Title: VIT_10s0003g01520 60S ribosomal protein L11, Vitis vinifera

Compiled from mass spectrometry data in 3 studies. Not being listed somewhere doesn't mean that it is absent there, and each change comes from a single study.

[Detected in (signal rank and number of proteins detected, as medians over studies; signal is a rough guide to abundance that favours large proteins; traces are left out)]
young leaf (Vitis vinifera with Grapevine red blotch virus) | #280 of 2400 (1 study)
leaf petiole (Vitis vinifera with Grapevine red blotch virus) | #360 of 4000 (1 study)
leaf petiole | #360 of 3900 (1 study)
young leaf | #340 of 2400 (1 study)
leaf (Vitis vinifera with Grapevine red blotch virus) | #390 of 3000 (1 study)
leaf | #430 of 2900 (1 study)
berry skin (Vitis vinifera with Vitis berlandieri with Vitis riparia) | #260 of 1000 (1 study)
berry skin | #280 of 1000 (1 study)
berry skin (Vitis vinifera with Vitis labrusca) | #280 of 820 (1 study)
berry mesocarp | #440 of 1400 (1 study)